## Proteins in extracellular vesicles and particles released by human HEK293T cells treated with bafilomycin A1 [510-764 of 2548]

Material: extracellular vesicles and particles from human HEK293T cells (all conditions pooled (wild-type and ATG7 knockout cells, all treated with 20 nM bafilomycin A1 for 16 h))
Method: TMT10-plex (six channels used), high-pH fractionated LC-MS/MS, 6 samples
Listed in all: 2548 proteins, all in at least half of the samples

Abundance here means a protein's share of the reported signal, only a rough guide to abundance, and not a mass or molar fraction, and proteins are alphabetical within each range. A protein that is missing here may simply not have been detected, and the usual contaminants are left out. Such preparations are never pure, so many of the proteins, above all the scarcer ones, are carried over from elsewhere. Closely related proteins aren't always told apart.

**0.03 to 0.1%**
ABCA3 – Phospholipid-transporting ATPase ABCA3
ABCB1 – ATP-dependent translocase ABCB1
ABCC1 – Multidrug resistance-associated protein 1
ABCC4 – ATP-binding cassette sub-family C member 4
ABCC5 – ATP-binding cassette sub-family C member 5
ABHD17B – Alpha/beta hydrolase domain-containing protein 17B
ACTN4 – Alpha-actinin-4
ACVR1 – Activin receptor type-1
ACVR2A – Activin receptor type-2A
ADAM15 – Disintegrin and metalloproteinase domain-containing protein 15
ADGRL1 – Adhesion G protein-coupled receptor L1
ADGRL3 – Adhesion G protein-coupled receptor L3
ADIPOR1 – Adiponectin receptor protein 1
AHCYL1 – S-adenosylhomocysteine hydrolase-like protein 1
AKAP12 – A-kinase anchor protein 12
AMOT – Angiomotin
ANTXR1 – Anthrax toxin receptor 1
AP2B1 – AP-2 complex subunit beta
APOE – Apolipoprotein E
ATG9A – Autophagy-related protein 9A
ATIC – Bifunctional purine biosynthesis protein ATIC
ATP2B4 – Plasma membrane calcium-transporting ATPase 4
ATP6AP2 – Renin receptor
ATP7A – Copper-transporting ATPase 1
ATRN – Attractin
B2M – Beta-2-microglobulin
BCAP31 – B-cell receptor-associated protein 31
CAP1 – Adenylyl cyclase-associated protein 1
CD151 – CD151 antigen
CD99L2 – CD99 antigen-like protein 2
CDC42 – Cell division control protein 42 homolog
CDK1 – Cyclin-dependent kinase 1
CELSR2 – Cadherin EGF LAG seven-pass G-type receptor 2
CFL2 – Cofilin-2
CHMP1A – Charged multivesicular body protein 1a
CHMP2A – Charged multivesicular body protein 2a
CHMP2B – Charged multivesicular body protein 2b
CHP1 – Calcineurin B homologous protein 1
CHST12 – Carbohydrate sulfotransferase 12
CKAP4 – Cytoskeleton-associated protein 4
CLCN3 – H(+)/Cl(-) exchange transporter 3
CLCN7 – H(+)/Cl(-) exchange transporter 7
CNNM4 – Metal transporter CNNM4
CPNE1 – Copine-1
CSE1L – Exportin-2
CSNK2A2 – Casein kinase II subunit alpha'
CST3 – Cystatin-C
CTNND1 – Catenin delta-1
CTSV – Cathepsin L2
CTTN – Src substrate cortactin
DBI – Acyl-CoA-binding protein
DDX17 – Probable ATP-dependent RNA helicase DDX17
DNAJC5 – DnaJ homolog subfamily C member 5
EEF1B2 – Elongation factor 1-beta
EEF1D – Elongation factor 1-delta
EFNB1 – Ephrin-B1
EHD4 – EH domain-containing protein 4
EIF2S2 – Eukaryotic translation initiation factor 2 subunit 2
EIF3A – Eukaryotic translation initiation factor 3 subunit A
EIF3B – Eukaryotic translation initiation factor 3 subunit B
EIF3D – Eukaryotic translation initiation factor 3 subunit D
EIF3I – Eukaryotic translation initiation factor 3 subunit I
EIF4G1 – Eukaryotic translation initiation factor 4 gamma 1
ENPP4 – Bis(5'-adenosyl)-triphosphatase ENPP4
ENTPD6 – Ectonucleoside triphosphate diphosphohydrolase 6
EPHA4 – Ephrin type-A receptor 4
ERGIC2 – Endoplasmic reticulum-Golgi intermediate compartment protein 2
FAM171A2 – Protein FAM171A2
FAM234A – Protein FAM234A
FAM3A – Protein FAM3A
FGFR1 – Fibroblast growth factor receptor 1
FGFR3 – Fibroblast growth factor receptor 3
FGFRL1 – Fibroblast growth factor receptor-like 1
FRAS1 – Extracellular matrix organizing protein FRAS1
FURIN – Furin
FUS – RNA-binding protein FUS
GABARAP – Gamma-aminobutyric acid receptor-associated protein
GAL – Galanin peptides
GALNT11 – Polypeptide N-acetylgalactosaminyltransferase 11
GM2A – Ganglioside GM2 activator
GNA13 – Guanine nucleotide-binding protein subunit alpha-13
GNAQ – Guanine nucleotide-binding protein G(q) subunit alpha
GNS – N-acetylglucosamine-6-sulfatase
GPC1 – Glypican-1
GRB2 – Growth factor receptor-bound protein 2
GRK6 – G protein-coupled receptor kinase 6
GSTP1 – Glutathione S-transferase P
H2AC18/H2AC14/H2AC12/… – Histone H2A type 2-A
HDLBP – Vigilin
HLA-E – HLA class I histocompatibility antigen, alpha chain E
HNRNPA3 – Heterogeneous nuclear ribonucleoprotein A3
HNRNPL – Heterogeneous nuclear ribonucleoprotein L
HNRNPM – Heterogeneous nuclear ribonucleoprotein M
HNRNPR – Heterogeneous nuclear ribonucleoprotein R
HPRT1 – Hypoxanthine-guanine phosphoribosyltransferase
HSPG2 – Basement membrane-specific heparan sulfate proteoglycan core protein
HSPH1 – Heat shock protein 105 kDa
IARS1 – Isoleucine--tRNA ligase, cytoplasmic
IFNAR1 – Interferon alpha/beta receptor 1
IGF1R – Insulin-like growth factor 1 receptor
ILF3 – Interleukin enhancer-binding factor 3
INSR – Insulin receptor
IQGAP1 – Ras GTPase-activating-like protein IQGAP1
ITGA4 – Integrin alpha-4
JAG2 – Protein jagged-2
KIT – Mast/stem cell growth factor receptor Kit
KPNA2 – Importin subunit alpha-1
LAMP1 – Lysosome-associated membrane glycoprotein 1
LAPTM4A – Lysosomal-associated transmembrane protein 4A
LARS1 – Leucine--tRNA ligase, cytoplasmic
LGR4 – Leucine-rich repeat-containing G-protein coupled receptor 4
LIFR – Leukemia inhibitory factor receptor
LMAN1 – Protein ERGIC-53
LMBRD1 – Lysosomal cobalamin transport escort protein LMBD1
LNPEP – Leucyl-cystinyl aminopeptidase
LRP10 – Low-density lipoprotein receptor-related protein 10
LRRC8A – Volume-regulated anion channel subunit LRRC8A
LTA4H – Leukotriene A-4 hydrolase
M6PR – Cation-dependent mannose-6-phosphate receptor
MACROH2A2 – Core histone macro-H2A.2
MAN2A2 – Alpha-mannosidase 2x
MDC1 – Mediator of DNA damage checkpoint protein 1
MFAP3 – Microfibril-associated glycoprotein 3
MFF – Mitochondrial fission factor
MFSD14B – Hippocampus abundant transcript-like protein 1
MGAT1 – Alpha-1,3-mannosyl-glycoprotein 2-beta-N-acetylglucosaminyltransferase
MGAT5 – Alpha-1,6-mannosylglycoprotein 6-beta-N-acetylglucosaminyltransferase A
MRC2 – C-type mannose receptor 2
NCSTN – Nicastrin
NDNF – Protein NDNF
NDRG3 – Protein NDRG3
NEDD4L – E3 ubiquitin-protein ligase NEDD4-like
NEK9 – Serine/threonine-protein kinase Nek9
NETO2 – Neuropilin and tolloid-like protein 2
NHERF1 – Na(+)/H(+) exchange regulatory cofactor NHE-RF1
NONO – Non-POU domain-containing octamer-binding protein
NOTCH1 – Neurogenic locus notch homolog protein 1
NPC1 – NPC intracellular cholesterol transporter 1
NPM1 – Nucleophosmin
NRP2 – Neuropilin-2
NUDC – Nuclear migration protein nudC
OTUB1 – Ubiquitin thioesterase OTUB1
PA2G4 – Proliferation-associated protein 2G4
PCDH7 – Protocadherin-7
PCMT1 – Protein-L-isoaspartate(D-aspartate) O-methyltransferase
PDCD5 – Programmed cell death protein 5
PDIA3 – Protein disulfide-isomerase A3
PDIA4 – Protein disulfide-isomerase A4
PGRMC1 – Membrane-associated progesterone receptor component 1
PITPNB – Phosphatidylinositol transfer protein beta isoform
PODXL2 – Podocalyxin-like protein 2
PPP1CA – Serine/threonine-protein phosphatase PP1-alpha catalytic subunit
PRDX4 – Peroxiredoxin-4
PRKAR2A – cAMP-dependent protein kinase type II-alpha regulatory subunit
PRNP – Major prion protein
PRSS23 – Serine protease 23
PSMA6 – Proteasome subunit alpha type-6
PSMA7 – Proteasome subunit alpha type-7
PSMC5 – 26S proteasome regulatory subunit 8
PSMD2 – 26S proteasome non-ATPase regulatory subunit 2
PSPC1 – Paraspeckle component 1
PTPRK – Receptor-type tyrosine-protein phosphatase kappa
PTPRU – Receptor-type tyrosine-protein phosphatase U
PTTG1IP – Pituitary tumor-transforming gene 1 protein-interacting protein
RAB10 – Ras-related protein Rab-10
RAB12 – Ras-related protein Rab-12
RAB18 – Ras-related protein Rab-18
RACGAP1 – Rac GTPase-activating protein 1
RAP2B – Ras-related protein Rap-2b
RBMX/RBMXL1 – RNA-binding motif protein, X chromosome
RCN1 – Reticulocalbin-1
RDX – Radixin
RHEB – GTP-binding protein Rheb
RHOB – Rho-related GTP-binding protein RhoB
RP2 – Protein XRP2
RPL12 – Large ribosomal subunit protein uL11
RPL21 – Large ribosomal subunit protein eL21
RPL22 – Large ribosomal subunit protein eL22
RPL26 – Large ribosomal subunit protein uL24
RPS15A – Small ribosomal subunit protein uS8
RPS17 – Small ribosomal subunit protein eS17
RPS21 – Small ribosomal subunit protein eS21
RPS26/RPS26P11 – Small ribosomal subunit protein eS26
RRM1 – Ribonucleoside-diphosphate reductase large subunit
RTCB – RNA-splicing ligase RtcB homolog
RUVBL1 – RuvB-like 1
RUVBL2 – RuvB-like 2
SCARB1 – Scavenger receptor class B member 1
SCARB2 – Lysosome membrane protein 2
SERINC1 – Serine incorporator 1
SERINC3 – Serine incorporator 3
SERPINE2 – Glia-derived nexin
SFRP1 – Secreted frizzled-related protein 1
SFT2D3 – Vesicle transport protein SFT2C
SGMS2 – Phosphatidylcholine:ceramide cholinephosphotransferase 2
SH3GLB1 – Endophilin-B1
SLC12A7 – Solute carrier family 12 member 7
SLC19A1 – Reduced folate transporter
SLC1A3 – Excitatory amino acid transporter 1
SLC29A1 – Equilibrative nucleoside transporter 1
SLC35A2 – UDP-galactose translocator
SLC4A7 – Sodium bicarbonate cotransporter 3
SLC7A1 – High affinity cationic amino acid transporter 1
SLITRK5 – SLIT and NTRK-like protein 5
SMARCA5 – SWI/SNF-related matrix-associated actin-dependent regulator of chromatin subfamily A member 5
SND1 – Staphylococcal nuclease domain-containing protein 1
SNX27 – Sorting nexin-27
SPON1 – Spondin-1
SRI – Sorcin
SRP72 – Signal recognition particle subunit SRP72
ST3GAL4 – CMP-N-acetylneuraminate-beta-galactosamide-alpha-2,3-sialyltransferase 4
STAM2 – Signal transducing adapter molecule 2
STAMBP – STAM-binding protein
STARD3 – StAR-related lipid transfer protein 3
STEAP1 – STEAP1 protein
STMN1 – Stathmin
STX4 – Syntaxin-4
STX7 – Syntaxin-7
STX8 – Syntaxin-8
TARS1 – Threonine--tRNA ligase 1, cytoplasmic
TBCB – Tubulin-folding cofactor B
TBK1 – Serine/threonine-protein kinase TBK1
TENM3 – Teneurin-3
TGFBR2 – TGF-beta receptor type-2
TMEFF1 – Tomoregulin-1
TMEM165 – Putative divalent cation/proton antiporter TMEM165
TMEM248 – Transmembrane protein 248
TMEM9 – Proton-transporting V-type ATPase complex assembly regulator TMEM9
TMPO – Lamina-associated polypeptide 2, isoforms beta/gamma
TNFRSF19 – Tumor necrosis factor receptor superfamily member 19
TNIP1 – TNFAIP3-interacting protein 1
TPD52L2 – Tumor protein D54
TRIM32 – E3 ubiquitin-protein ligase TRIM32
TSPAN3 – Tetraspanin-3
TSPAN7 – Tetraspanin-7
TSPAN9 – Tetraspanin-9
TUBA4A – Tubulin alpha-4A chain
TUBB1 – Tubulin beta-1 chain
UBE2V2 – Ubiquitin-conjugating enzyme E2 variant 2
UCHL1 – Ubiquitin carboxyl-terminal hydrolase isozyme L1
UGCG – Ceramide glucosyltransferase
ULBP3 – UL16-binding protein 3
UNC5B – Netrin receptor UNC5B
VAMP3 – Vesicle-associated membrane protein 3
VAMP8 – Vesicle-associated membrane protein 8
VANGL1 – Vang-like protein 1
VTI1B – Vesicle transport through interaction with t-SNAREs homolog 1B
WWP1 – NEDD4-like E3 ubiquitin-protein ligase WWP1
YARS1 – Tyrosine--tRNA ligase, cytoplasmic
YWHAG – 14-3-3 protein gamma
YWHAQ – 14-3-3 protein theta
ZC3HAV1 – Zinc finger CCCH-type antiviral protein 1
ZDHHC17 – Palmitoyltransferase ZDHHC17
ZDHHC18 – Palmitoyltransferase ZDHHC18
ZDHHC5 – Palmitoyltransferase ZDHHC5